Serine-rich adhesin for platelets (CELE_H11E01.3), Caenorhabditis elegans [A0A5E4LZG5]

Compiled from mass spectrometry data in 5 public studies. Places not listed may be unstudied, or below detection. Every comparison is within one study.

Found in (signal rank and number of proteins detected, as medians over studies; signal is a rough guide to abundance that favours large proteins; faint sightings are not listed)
- whole body — rank 3400 of 5000 (2 studies, 3200 to 3500)

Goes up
- daf-2(e1370) vs wild type, both at day 15 of adulthood [whole adult C. elegans worms]: 1.8x (n=4)

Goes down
- L3 larvae (exiting dauer) vs dauer larvae [whole daf-2(e1370) mutant Caenorhabditis elegans larvae]: quantified only in dauer (n=3)

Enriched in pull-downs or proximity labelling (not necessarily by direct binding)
- UFD-3 TurboID pull-down vs no TurboID control [streptavidin pull-downs from Caenorhabditis elegans worms]: 6.2x (n=3)
- Sip1 pull-down vs pre-immune serum control, at 37 °C [antiserum co-immunoprecipitations from lysate of mixed-stage Caenorhabditis elegans worms]: quantified only in Sip1 37 °C (n=3)
- Hsp16.2 pull-down vs pre-immune serum control, at 37 °C [antiserum co-immunoprecipitations from lysate of mixed-stage Caenorhabditis elegans worms]: quantified only in Hsp16.2 37 °C (n=3)